Proteins of microdissected skeletal muscle next to feline fibrosarcoma (rows 1–410 of 2051)

Skeletal muscle bordering fibrosarcomas in domestic cats was isolated by laser-capture microdissection from formalin-fixed, paraffin-embedded surgical specimens and analysed by label-free data-independent LC-MS/MS. This unaffected muscle serves as one of the normal references for the tumours, which often infiltrate nearby muscle.

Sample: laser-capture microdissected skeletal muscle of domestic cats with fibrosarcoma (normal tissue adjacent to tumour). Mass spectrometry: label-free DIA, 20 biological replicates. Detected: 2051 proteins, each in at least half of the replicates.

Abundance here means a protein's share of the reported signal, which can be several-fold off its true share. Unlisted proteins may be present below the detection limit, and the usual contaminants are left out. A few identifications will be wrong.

1. CKM (creatine kinase) | 2.8%
2. ACTC1 (Actin alpha cardiac muscle 1) | 2.3%
3. TNNC2 (Troponin C2, fast skeletal type) | 2.1%
4. ACTG1 (Actin gamma 1) | 1.1%
5. TNNI1 (Troponin I1, slow skeletal type) | 1%
6. ACTN3 (Actinin alpha 3) | 1%
7. MYL3 (Myosin light chain 3) | 0.95%
8. ACTA1 (Actin alpha 1, skeletal muscle) | 0.92%
9. ACTG2 (Actin gamma 2, smooth muscle) | 0.89%, seen in 13 of 20
10. ATP2A1 (Calcium-transporting ATPase) | 0.79%
11. PYGM (Alpha-1,4 glucan phosphorylase) | 0.77%
12. MYL1 (Myosin light chain 1) | 0.75%
13. TPM1 (Tropomyosin 1) | 0.73%
14. DES (Desmin) | 0.7%
15. HSPB6 (Alpha-crystallin A chain) | 0.7%
16. ALDOA (Fructose-bisphosphate aldolase) | 0.68%
17. MYH2 (Myosin-2) | 0.63%
18. GSTP1 (glutathione transferase) | 0.58%
19. MYL11 (Myosin light chain 11) | 0.57%
20. PVALB (Parvalbumin alpha) | 0.56%
21. PDLIM5 (PDZ and LIM domain 5) | 0.56%
22. PGAM2 (Phosphoglycerate mutase) | 0.56%
23. GAPDH (Glyceraldehyde-3-phosphate dehydrogenase) | 0.53%
24. HSPB1 (Heat shock protein beta-1) | 0.5%
25. TNNT3 (Troponin T3, fast skeletal type) | 0.49%
26. PDLIM7 (PDZ and LIM domain 7) | 0.48%
27. CA3 (Carbonic anhydrase) | 0.48%
28. EEF1A2 (Elongation factor 1-alpha) | 0.43%
29. PEBP1 (Phosphatidylethanolamine binding protein 1) | 0.41%
30. FHL1 (Four and a half LIM domains 1) | 0.41%
31. AK1 (Adenylate kinase isoenzyme 1) | 0.4%
32. MYBPC2 (Myosin binding protein C2) | 0.4%
33. GPI (Glucose-6-phosphate isomerase) | 0.39%
34. PKM (Pyruvate kinase PKM) | 0.39%
35. ENO3 (phosphopyruvate hydratase) | 0.39%
36. CRYAB (Alpha-crystallin A chain) | 0.38%
37. TPI1 (Triosephosphate isomerase) | 0.38%
38. MYH13 (Myosin heavy chain 13) | 0.38%
39. MYH15 (Myosin heavy chain 15) | 0.37%
40. LOC101081808 (Cytochrome c oxidase subunit 5A, mitochondrial) | 0.34%
41. TUBA4A (Tubulin alpha chain) | 0.34%
42. MYH1 (Myosin heavy chain 1) | 0.34%
43. ACTN2 (Actinin alpha 2) | 0.34%
44. HBA (Hemoglobin subunit alpha) | 0.34%
45. PRDX3 (Peroxiredoxin 3) | 0.33%
46. TUBB4A (Tubulin beta chain) | 0.32%
47. SLC25A4 (ADP/ATP translocase) | 0.32%
48. MYOZ1 (Myozenin 1) | 0.32%
49. MYOM2 (Myomesin 2) | 0.32%
50. MYH7 (Myosin heavy chain 7) | 0.31%
51. A0A5F5XGK1 (Glyceraldehyde 3-phosphate dehydrogenase NAD(P) binding domain-containing protein) | 0.31%
52. PDLIM3 (PDZ and LIM domain 3) | 0.3%
53. TPM3 (Tropomyosin 3) | 0.28%
54. A0A5F5XWA9 (Ig-like domain-containing protein) | 0.28%
55. ATP5F1B (ATP synthase subunit beta) | 0.27%
56. GPD1 (Glycerol-3-phosphate dehydrogenase) | 0.27%
57. A0A2I2UPH5 (Superoxide dismutase) | 0.27%
58. PCLO (Piccolo presynaptic cytomatrix protein) | 0.27%
59. TNNC1 (Troponin C1, slow skeletal and cardiac type) | 0.26%
60. SRL (Sarcalumenin) | 0.25%
61. SLC16A3 (Solute carrier family 16 member 3) | 0.25%
62. BBS7 (Bardet-Biedl syndrome 7 protein homolog) | 0.25%
63. MYOZ3 (Myozenin 3) | 0.25%
64. A0A5F5XV98 (Ig-like domain-containing protein) | 0.24%
65. METAP1 (Methionine aminopeptidase) | 0.24%, seen in 14 of 20
66. A0A337RXE8 (Heat shock protein family A (Hsp70) member 1B) | 0.24%
67. A0A2I2U6Y2 (Ig-like domain-containing protein) | 0.24%
68. TTN (Uncharacterized protein) | 0.24%
69. COX4I1 (Cytochrome c oxidase subunit 4) | 0.24%
70. APOBEC2 (Apolipoprotein B mRNA editing enzyme catalytic subunit 2) | 0.23%
71. CAPZA2 (Capping actin protein of muscle Z-line subunit alpha 2) | 0.23%
72. LDB3 (LIM domain binding 3) | 0.23%
73. MDH1 (Malate dehydrogenase, cytoplasmic) | 0.23%
74. MDH2 (Malate dehydrogenase, mitochondrial) | 0.23%
75. A0A5F5Y3Y7 (SH3 domain-containing protein) | 0.23%
76. GLO1 (Lactoylglutathione lyase) | 0.22%
77. PARK7 (protein deglycase) | 0.22%
78. A0A2I2UIH9 (Cytochrome c oxidase subunit 6C) | 0.22%
79. TRIM72 (Tripartite motif containing 72) | 0.22%
80. MYL6B (Myosin light chain 6B) | 0.22%
81. LARP7 (La-related protein 7) | 0.21%, seen in 19 of 20
82. TUBB4B (Tubulin beta chain) | 0.21%
83. MYOM1 (Myomesin 1) | 0.21%
84. PGK2 (Phosphoglycerate kinase) | 0.21%
85. MYBPC1 (Myosin binding protein C1) | 0.21%
86. TPM2 (Tropomyosin 2) | 0.21%
87. FHL3 (Four and a half LIM domains 3) | 0.2%
88. ACO2 (Aconitate hydratase, mitochondrial) | 0.2%
89. GOT1 (Aspartate aminotransferase) | 0.2%
90. HBB (Hemoglobin subunit beta-A/B) | 0.2%
91. ADIPOQ (Adiponectin, C1Q and collagen domain containing) | 0.2%
92. FLNC (Filamin C) | 0.2%
93. NDUFC2 (NADH dehydrogenase [ubiquinone] 1 subunit C2) | 0.2%
94. COX7A1 (Cytochrome c oxidase subunit 7A1) | 0.2%
95. PFKM (ATP-dependent 6-phosphofructokinase) | 0.2%
96. KLHL41 (Kelch like family member 41) | 0.2%
97. MUSTN1 (Musculoskeletal embryonic nuclear protein 1) | 0.19%
98. GOT2 (Aspartate aminotransferase) | 0.19%
99. UBE2Z (Ubiquitin conjugating enzyme E2 Z) | 0.19%, seen in 10 of 20
100. MYL2 (Myosin light chain 2) | 0.19%
101. CUL4B (Cullin 4B) | 0.19%, seen in 18 of 20
102. A0A5F5XE78 (Nebulin) | 0.18%
103. ACP1 (Low molecular weight phosphotyrosine protein phosphatase) | 0.18%
104. SLC25A13 (Solute carrier family 25 member 13) | 0.18%
105. EDIL3 (EGF like repeats and discoidin domains 3) | 0.17%, seen in 12 of 20
106. MACROD1 (Mono-ADP ribosylhydrolase 1) | 0.17%
107. TMOD4 (Tropomodulin 4) | 0.17%
108. CKMT2 (creatine kinase) | 0.17%
109. MT-CO2 (Cytochrome c oxidase subunit 2) | 0.17%
110. TNNT1 (Troponin T1, slow skeletal type) | 0.17%
111. SYNM (Synemin) | 0.17%
112. MIF (Macrophage migration inhibitory factor) | 0.17%
113. RPAP1 (RNA polymerase II associated protein 1) | 0.17%
114. PADI2 (Protein-arginine deiminase) | 0.17%
115. AAK1 (AP2 associated kinase 1) | 0.17%, seen in 16 of 20
116. APOA1 (Apolipoprotein A1) | 0.17%
117. A0A2I2UC18 (Phosphoglycerate kinase) | 0.16%
118. FBP2 (fructose-bisphosphatase) | 0.16%
119. MECR (Mitochondrial trans-2-enoyl-CoA reductase) | 0.16%
120. ATP5PD (ATP synthase subunit d, mitochondrial) | 0.16%
121. DBN1 (Drebrin 1) | 0.16%, seen in 18 of 20
122. YWHAE (Tyrosine 3-monooxygenase/tryptophan 5-monooxygenase activation protein epsilon) | 0.16%
123. VDAC1 (Voltage dependent anion channel 1) | 0.15%
124. YBX3 (Y-box binding protein 3) | 0.15%
125. A0A5F5XN35 (Ig-like domain-containing protein) | 0.15%
126. AGL (Glycogen debranching enzyme) | 0.15%
127. M3X4T8 (Ig-like domain-containing protein) | 0.15%
128. CNN1 (Calponin) | 0.15%
129. BIN1 (Bridging integrator 1) | 0.15%
130. MYOT (Myotilin) | 0.15%
131. HSPB2 (Alpha-crystallin A chain) | 0.14%
132. PGK1 (Phosphoglycerate kinase) | 0.14%
133. ATP2A3 (Calcium-transporting ATPase) | 0.14%
134. CUTA (CutA divalent cation tolerance homolog) | 0.14%
135. PRDX6 (Peroxiredoxin-6) | 0.14%
136. PDHB (Pyruvate dehydrogenase E1 component subunit beta) | 0.14%
137. ACTB (Actin beta) | 0.14%
138. PCMT1 (Protein-L-isoaspartate O-methyltransferase) | 0.14%
139. ACYP2 (Acylphosphatase) | 0.14%
140. M3WP64 (Peptidase S1 domain-containing protein) | 0.14%
141. NDUFA4 (NDUFA4 mitochondrial complex associated) | 0.13%
142. LDHA (L-lactate dehydrogenase) | 0.13%
143. ATP5F1A (ATP synthase subunit alpha) | 0.13%
144. A0A5F5XYI0 (Ig-like domain-containing protein) | 0.13%
145. SYPL2 (Synaptophysin like 2) | 0.13%
146. ENO2 (phosphopyruvate hydratase) | 0.13%
147. TCAP (Titin-cap) | 0.13%
148. HHATL (Hedgehog acyltransferase like) | 0.13%
149. DLAT (Acetyltransferase component of pyruvate dehydrogenase complex) | 0.13%
150. UBE2D3 (Ubiquitin conjugating enzyme E2 D3) | 0.13%
151. HADHB (Hydroxyacyl-CoA dehydrogenase trifunctional multienzyme complex subunit beta) | 0.13%
152. PHPT1 (14 kDa phosphohistidine phosphatase) | 0.13%
153. ATP5MF (ATP synthase subunit f, mitochondrial) | 0.13%
154. ATP1A4 (Sodium/potassium-transporting ATPase subunit alpha) | 0.12%
155. ADHFE1 (Hydroxyacid-oxoacid transhydrogenase, mitochondrial) | 0.12%
156. UQCRC2 (Ubiquinol-cytochrome c reductase core protein 2) | 0.12%
157. ARL6IP5 (PRA1 family protein) | 0.12%
158. SYNPO2 (Synaptopodin 2) | 0.12%
159. PPP1R1A (Protein phosphatase 1 regulatory inhibitor subunit 1A) | 0.12%, seen in 19 of 20
160. ALDH9A1 (Aldehyde dehydrogenase 9 family member A1) | 0.12%
161. MYH4 (Myosin heavy chain 4) | 0.12%
162. CAVIN4 (Caveolae associated protein 4) | 0.12%
163. CSRP2 (Cysteine and glycine rich protein 2) | 0.12%, seen in 16 of 20
164. HSPA8 (Heat shock protein family A (Hsp70) member 8) | 0.12%
165. LOC101100266 (Cytochrome c oxidase subunit) | 0.12%
166. ATP4A (Sodium/potassium-transporting ATPase subunit alpha) | 0.12%
167. UBE2N (Ubiquitin conjugating enzyme E2 N) | 0.12%
168. AKR1B1 (Aldo-keto reductase family 1 member B) | 0.12%
169. CAPZB (F-actin-capping protein subunit beta) | 0.11%
170. NUDT15 (Nudix hydrolase 15) | 0.11%
171. NDUFS8 (NADH dehydrogenase [ubiquinone] iron-sulfur protein 8, mitochondrial) | 0.11%
172. MYL10 (Myosin light chain 10) | 0.11%
173. SLC25A12 (Solute carrier family 25 member 12) | 0.11%
174. EIF4A2 (ATP-dependent RNA helicase) | 0.11%
175. KPNA6 (Importin subunit alpha) | 0.11%
176. PDHA1 (Pyruvate dehydrogenase E1 component subunit alpha) | 0.11%
177. CFL2 (Cofilin 2) | 0.11%
178. M3WIA6 (Amine oxidase) | 0.11%, seen in 18 of 20
179. FAM25A (Family with sequence similarity 25 member C) | 0.11%
180. HSPB8 (Heat shock protein beta-8) | 0.11%
181. GLNG (Myoglobin) | 0.1%
182. TUBB (Tubulin beta chain) | 0.1%
183. COX5B (Cytochrome c oxidase subunit 5B, mitochondrial) | 0.1%
184. SAR1B (Secretion associated Ras related GTPase 1B) | 0.1%
185. AMPD1 (AMP deaminase) | 0.1%
186. SMPX (Small muscular protein) | 0.1%
187. NDRG2 (Protein NDRG2) | 0.1%
188. ATP5PO (ATP synthase subunit O, mitochondrial) | 0.099%
189. LANCL1 (LanC like 1) | 0.099%
190. PACSIN3 (Protein kinase C and casein kinase substrate in neurons 3) | 0.099%
191. UBE2R2 (Ubiquitin conjugating enzyme E2 R2) | 0.097%, seen in 14 of 20
192. DHDH (Dihydrodiol dehydrogenase) | 0.097%
193. UQCRC1 (Ubiquinol-cytochrome c reductase core protein 1) | 0.097%
194. ATP2A2 (Sarcoplasmic/endoplasmic reticulum calcium ATPase 2) | 0.097%
195. MYH3 (Myosin heavy chain 3) | 0.097%
196. A0A337SVD2 (EF-hand domain-containing protein) | 0.096%
197. RTN2 (Reticulon) | 0.096%
198. MPI (Mannose-6-phosphate isomerase) | 0.096%
199. DUSP3 (Dual specificity protein phosphatase) | 0.096%
200. ADSS1 (Adenylosuccinate synthetase isozyme 1) | 0.095%
201. GYS1 (Glycogen [starch] synthase) | 0.095%
202. MYLK2 (Myosin light chain kinase 2) | 0.094%
203. SNTA1 (Syntrophin alpha 1) | 0.094%
204. A1BG (Alpha-1-B glycoprotein) | 0.093%
205. A0A2I2U590 (Glyceraldehyde 3-phosphate dehydrogenase catalytic domain-containing protein) | 0.093%
206. CAP2 (Adenylyl cyclase-associated protein) | 0.093%
207. MYOZ2 (Myozenin 2) | 0.093%
208. CASQ1 (Calsequestrin) | 0.092%
209. RRP9 (Ribosomal RNA processing 9, U3 small nucleolar RNA binding protein) | 0.092%
210. S100A9 (Protein S100) | 0.091%, seen in 18 of 20
211. VPS35L (VPS35 endosomal protein-sorting factor-like) | 0.091%
212. A0A337SPH8 (creatine kinase) | 0.091%
213. TUBA8 (Tubulin alpha chain) | 0.091%
214. ACADM (Medium-chain specific acyl-CoA dehydrogenase, mitochondrial) | 0.09%
215. SOD2 (Superoxide dismutase) | 0.09%
216. IDH2 (Isocitrate dehydrogenase) | 0.09%
217. FH (Fumarate hydratase, mitochondrial) | 0.089%
218. HADH (Hydroxyacyl-CoA dehydrogenase) | 0.089%
219. H2AC2 (Histone H2A) | 0.088%
220. PHKB (Phosphorylase b kinase regulatory subunit) | 0.088%
221. PLEC (Plectin) | 0.087%
222. ALDOC (Fructose-bisphosphate aldolase) | 0.087%
223. CS (Citrate synthase) | 0.087%
224. ETFB (Electron transfer flavoprotein subunit beta) | 0.086%
225. SPR (Sepiapterin reductase) | 0.085%
226. SLC27A3 (Solute carrier family 27 member 3) | 0.085%, seen in 19 of 20
227. GUCY2D (Guanylate cyclase) | 0.085%
228. M3X1J5 (Peroxiredoxin-5) | 0.085%
229. SYNPO2L (Synaptopodin 2 like) | 0.085%
230. RYR3 (Ryanodine receptor 3) | 0.085%
231. ACAT1 (Acetyl-CoA acetyltransferase 1) | 0.084%
232. SH3BGR (SH3 domain binding glutamate rich protein) | 0.084%
233. A0A2I2UE49 (Ubiquitin-like domain-containing protein) | 0.084%
234. EML3 (EMAP like 3) | 0.084%, seen in 17 of 20
235. NDUFA13 (NADH dehydrogenase [ubiquinone] 1 alpha subcomplex subunit 13) | 0.084%
236. CYB5R1 (NADH-cytochrome b5 reductase) | 0.083%
237. SCRN2 (Secernin 2) | 0.083%
238. NDUFB11 (NADH dehydrogenase [ubiquinone] 1 beta subcomplex subunit 11, mitochondrial) | 0.083%
239. DLD (Dihydrolipoyl dehydrogenase) | 0.083%
240. PHKG1 (phosphorylase kinase) | 0.082%
241. BAG3 (BAG cochaperone 3) | 0.082%
242. M3WKD2 (ADP-ribosylhydrolase like 1) | 0.081%
243. DDX10 (ATP-dependent RNA helicase) | 0.081%
244. ANXA11 (Annexin) | 0.081%
245. HINT1 (HIT domain-containing protein) | 0.081%
246. LAMC1 (Laminin subunit gamma 1) | 0.08%
247. CMBL (Carboxymethylenebutenolidase homolog) | 0.08%
248. ATP1B1 (Sodium/potassium-transporting ATPase subunit beta) | 0.08%
249. CES5A (Carboxylic ester hydrolase) | 0.08%
250. SMIM20 (Small integral membrane protein 20) | 0.079%, seen in 19 of 20
251. RPL27A (60S ribosomal protein L27a) | 0.079%
252. ACY1 (N-acyl-aliphatic-L-amino acid amidohydrolase) | 0.079%
253. CACNA2D1 (Calcium voltage-gated channel auxiliary subunit alpha2delta 1) | 0.079%
254. MYH16 (Myosin heavy chain 16) | 0.079%
255. RPL22 (Ribosomal protein L22) | 0.078%
256. CKB (creatine kinase) | 0.078%
257. NIPSNAP2 (Nipsnap homolog 2) | 0.077%
258. ANKRD1 (Ankyrin repeat domain 1) | 0.077%, seen in 17 of 20
259. NDUFS4 (NADH dehydrogenase [ubiquinone] iron-sulfur protein 4, mitochondrial) | 0.077%
260. GPD1L (Glycerol-3-phosphate dehydrogenase) | 0.077%
261. GYG1 (Glycogenin 1) | 0.076%
262. VAPB (VAMP associated protein B and C) | 0.076%
263. DBI (Diazepam binding inhibitor, acyl-CoA binding protein) | 0.075%
264. LDHB (L-lactate dehydrogenase) | 0.075%
265. EWSR1 (EWS RNA binding protein 1) | 0.075%, seen in 18 of 20
266. UQCRQ (Cytochrome b-c1 complex subunit 8) | 0.075%, seen in 19 of 20
267. MYL4 (Myosin light chain 4) | 0.074%
268. RPS20 (40S ribosomal protein S20) | 0.074%
269. DLST (Dihydrolipoyllysine-residue succinyltransferase component of 2-oxoglutarate dehydrogenase complex, mitochondrial) | 0.074%
270. HADHA (enoyl-CoA hydratase) | 0.073%
271. VDAC3 (Voltage dependent anion channel 3) | 0.073%
272. TMEM109 (Transmembrane protein 109) | 0.073%
273. CMYA5 (Cardiomyopathy associated 5) | 0.072%
274. CSRP3 (Cysteine and glycine rich protein 3) | 0.072%
275. TMOD3 (Tropomodulin 3) | 0.072%
276. NDUFV1 (NADH dehydrogenase [ubiquinone] flavoprotein 1, mitochondrial) | 0.071%
277. ECI1 (Enoyl-CoA delta isomerase 1) | 0.07%
278. TNNT2 (Troponin T2, cardiac type) | 0.07%, seen in 13 of 20
279. RYR1 (Ryanodine receptor 1) | 0.07%
280. SMYD1 (SET and MYND domain containing 1) | 0.07%
281. NID1 (Nidogen 1) | 0.07%
282. NDUFB9 (NADH dehydrogenase [ubiquinone] 1 beta subcomplex subunit 9) | 0.069%, seen in 15 of 20
283. AAMDC (Adiposis associated Mth938 domain containing) | 0.069%
284. MYOM3 (Myomesin 3) | 0.069%
285. A0A337SA21 (Ig-like domain-containing protein) | 0.069%, seen in 19 of 20
286. A0A337SCP2 (EF-hand domain-containing protein) | 0.069%, seen in 14 of 20
287. ACTR1A (Actin related protein 1A) | 0.069%
288. A0A2I2USM8 (Ig-like domain-containing protein) | 0.069%, seen in 19 of 20
289. S100A1 (Protein S100) | 0.069%
290. RPL31 (60S ribosomal protein L31) | 0.068%
291. CASQ2 (Calsequestrin) | 0.068%
292. RPL35 (60S ribosomal protein L35) | 0.068%
293. GRHPR (Glyoxylate and hydroxypyruvate reductase) | 0.068%, seen in 15 of 20
294. CYC1 (Cytochrome c1) | 0.067%
295. PHKA1 (Phosphorylase b kinase regulatory subunit) | 0.067%
296. LMOD1 (Leiomodin 1) | 0.067%, seen in 19 of 20
297. SGCA (Sarcoglycan alpha) | 0.067%
298. SELENBP1 (Methanethiol oxidase) | 0.066%
299. NPEPPS (Aminopeptidase) | 0.066%
300. CORO6 (Coronin) | 0.066%
301. LOC101100387 (Enoyl reductase (ER) domain-containing protein) | 0.066%
302. PPP1R27 (Protein phosphatase 1 regulatory subunit 27) | 0.066%
303. FABP3 (Fatty acid binding protein 3) | 0.065%
304. IVD (Isovaleryl-CoA dehydrogenase, mitochondrial) | 0.065%
305. HSPB3 (Heat shock protein family B (small) member 3) | 0.065%
306. ACAA2 (Acetyl-CoA acyltransferase 2) | 0.064%
307. SORBS3 (Sorbin and SH3 domain containing 3) | 0.064%, seen in 12 of 20
308. ANXA6 (Annexin) | 0.064%
309. SLC35E1 (Solute carrier family 35 member E1) | 0.064%, seen in 17 of 20
310. DHX29 (ATP-dependent RNA helicase DHX29) | 0.064%
311. RPL18 (Ribosomal protein L18e/L15P domain-containing protein) | 0.064%
312. UQCRFS1 (Cytochrome b-c1 complex subunit Rieske, mitochondrial) | 0.064%
313. PPP3CB (Serine/threonine-protein phosphatase) | 0.063%
314. DOCK9 (Dedicator of cytokinesis 9) | 0.063%, seen in 19 of 20
315. SCCPDH (Saccharopine dehydrogenase (putative)) | 0.063%, seen in 19 of 20
316. SGCG (Sarcoglycan gamma) | 0.063%
317. NDUFS1 (NADH:ubiquinone oxidoreductase core subunit S1) | 0.062%
318. MYH7B (Myosin heavy chain 7B) | 0.062%
319. DUSP29 (protein-serine/threonine phosphatase) | 0.062%, seen in 19 of 20
320. FHOD1 (Formin homology 2 domain containing 1) | 0.061%
321. STK10 (non-specific serine/threonine protein kinase) | 0.061%, seen in 19 of 20
322. PPP3CA (Serine/threonine-protein phosphatase) | 0.061%
323. HIBADH (3-hydroxyisobutyrate dehydrogenase) | 0.061%
324. A0A337RZ59 (Translation elongation factor IF5A C-terminal domain-containing protein) | 0.061%
325. RPL19 (Ribosomal protein L19) | 0.061%, seen in 19 of 20
326. FAM83H (Family with sequence similarity 83 member H) | 0.061%, seen in 17 of 20
327. LOC123385946 (UBC core domain-containing protein) | 0.06%
328. TMT1A (Methyltransferase like 7A) | 0.06%, seen in 16 of 20
329. FLNA (Filamin A) | 0.06%
330. JPH2 (Junctophilin) | 0.059%
331. ETFA (Electron transfer flavoprotein subunit alpha, mitochondrial) | 0.059%
332. STAC3 (SH3 and cysteine rich domain 3) | 0.059%, seen in 19 of 20
333. STBD1 (Starch binding domain 1) | 0.059%
334. CAVIN1 (Caveolae associated protein 1) | 0.059%
335. RPL13 (Ribosomal protein L13) | 0.059%
336. SGCD (Sarcoglycan delta) | 0.058%
337. LAMB2 (Laminin subunit beta 2) | 0.058%
338. KLHL40 (Kelch like family member 40) | 0.058%
339. A0A5F5XZ27 (Ig-like domain-containing protein) | 0.057%
340. SYNPO (Synaptopodin) | 0.057%
341. NDUFA2 (NADH dehydrogenase [ubiquinone] 1 alpha subcomplex subunit 2) | 0.057%
342. NDUFA9 (NADH:ubiquinone oxidoreductase subunit A9) | 0.057%
343. HAGH (Hydroxyacylglutathione hydrolase) | 0.057%
344. TMEM38A (Transmembrane protein 38A) | 0.057%
345. MYO1E (Myosin IE) | 0.056%, seen in 19 of 20
346. PRDX1 (Peroxiredoxin-1) | 0.056%
347. FKBP3 (peptidylprolyl isomerase) | 0.056%
348. ATP1A1 (Sodium/potassium-transporting ATPase subunit alpha) | 0.056%
349. COL4A1 (Collagen type IV alpha 1 chain) | 0.055%
350. DYNLL2 (Dynein light chain) | 0.055%
351. NDUFB10 (NADH dehydrogenase [ubiquinone] 1 beta subcomplex subunit 10) | 0.055%
352. NDUFA10 (NADH dehydrogenase [ubiquinone] 1 alpha subcomplex subunit 10, mitochondrial) | 0.055%
353. UQCRB (Cytochrome b-c1 complex subunit 7) | 0.055%
354. RPL8 (60S ribosomal protein L8) | 0.055%
355. MAP3K20 (Mitogen-activated protein kinase kinase kinase 20) | 0.055%, seen in 19 of 20
356. FUNDC2 (FUN14 domain containing 2) | 0.055%
357. VDAC2 (Voltage dependent anion channel 2) | 0.054%
358. H2AZ1 (Histone H2A) | 0.054%
359. PSMB1 (Proteasome subunit beta) | 0.053%
360. TBC1D31 (TBC1 domain family member 31) | 0.053%
361. OGN (Osteoglycin) | 0.053%
362. DHRS7C (Dehydrogenase/reductase 7C) | 0.053%
363. XIRP1 (Xin actin binding repeat containing 1) | 0.053%
364. CXCL10 (C-X-C motif chemokine) | 0.053%, seen in 16 of 20
365. NDUFS2 (NADH dehydrogenase [ubiquinone] iron-sulfur protein 2, mitochondrial) | 0.053%
366. ALDH7A1 (aldehyde dehydrogenase (NAD(+))) | 0.053%
367. SLC25A3 (Phosphate carrier protein, mitochondrial) | 0.052%
368. SPEG (Striated muscle enriched protein kinase) | 0.052%
369. CACNA1S (Voltage-dependent L-type calcium channel subunit alpha) | 0.052%
370. A0A2I2UYJ1 (Lactate/malate dehydrogenase C-terminal domain-containing protein) | 0.052%, seen in 13 of 20
371. PFKFB1 (6-phosphofructo-2-kinase/fructose-2,6-biphosphatase 1) | 0.052%, seen in 18 of 20
372. GSTK1 (Glutathione S-transferase kappa 1) | 0.052%
373. NPEPL1 (Aminopeptidase like 1) | 0.052%
374. ECHS1 (Enoyl-CoA hydratase, short chain 1) | 0.051%
375. CAMK2A (calcium/calmodulin-dependent protein kinase) | 0.051%
376. BLVRB (Biliverdin reductase B) | 0.05%
377. APOO (MICOS complex subunit) | 0.05%
378. H1-0 (H1.0 linker histone) | 0.05%
379. DYSF (Dysferlin) | 0.05%
380. AMPD2 (AMP deaminase) | 0.05%, seen in 18 of 20
381. AIFM1 (Apoptosis inducing factor mitochondria associated 1) | 0.05%
382. ATP5PB (ATP synthase subunit b) | 0.05%
383. DPT (Dermatopontin) | 0.049%
384. PRELP (Proline and arginine rich end leucine rich repeat protein) | 0.049%
385. LDHD (Lactate dehydrogenase D) | 0.049%
386. ETFDH (Electron transfer flavoprotein-ubiquinone oxidoreductase) | 0.049%
387. NDUFS7 (NADH dehydrogenase [ubiquinone] iron-sulfur protein 7, mitochondrial) | 0.049%
388. PRUNE1 (Prune exopolyphosphatase 1) | 0.049%, seen in 18 of 20
389. PPIL1 (Peptidyl-prolyl cis-trans isomerase) | 0.048%, seen in 14 of 20
390. PCBP1 (Poly(rC) binding protein 1) | 0.048%
391. DMD (Dystrophin) | 0.048%
392. CAND2 (Cullin associated and neddylation dissociated 2 (putative)) | 0.048%
393. CRAT (Carnitine O-acetyltransferase) | 0.047%
394. RTN4 (Reticulon) | 0.047%
395. FNBP1 (Formin binding protein 1) | 0.047%, seen in 16 of 20
396. CACNB1 (Voltage-dependent L-type calcium channel subunit beta-1) | 0.047%
397. MPZ (Myelin protein P0) | 0.047%, seen in 13 of 20
398. CAPZA1 (F-actin-capping protein subunit alpha) | 0.047%
399. ALB (Albumin) | 0.047%
400. CES2 (Carboxylic ester hydrolase) | 0.047%
401. RABGGTA (Geranylgeranyl transferase type-2 subunit alpha) | 0.047%
402. ACADVL (Acyl-CoA dehydrogenase very long chain) | 0.047%
403. PGP (Phosphoglycolate phosphatase) | 0.047%
404. PSMB6 (Proteasome subunit beta) | 0.047%
405. LOC102899183 (Cytochrome c oxidase subunit 7C, mitochondrial) | 0.047%
406. IGFN1 (Immunoglobulin like and fibronectin type III domain containing 1) | 0.046%
407. HK1 (hexokinase) | 0.046%
408. PRPF3 (U4/U6 small nuclear ribonucleoprotein Prp3) | 0.046%, seen in 17 of 20
409. ESD (S-formylglutathione hydrolase) | 0.046%
410. NIF3L1 (NIF3-like protein 1) | 0.045%, seen in 19 of 20

Contractile and energy proteins lead: creatine kinase (CKM), fast and slow troponins, myosin light and heavy chains, alpha-actinins, and glycolytic enzymes such as muscle glycogen phosphorylase (PYGM), aldolase, PGAM2 and ENO3. Fast-fibre proteins such as TNNC2, TNNT3, MYH2 and parvalbumin appear alongside slow-fibre TNNI1 and MYL3, consistent with mixed fibre types. Actin isoforms share most of their sequence, so the split among skeletal, cardiac and cytoplasmic actins should be read loosely.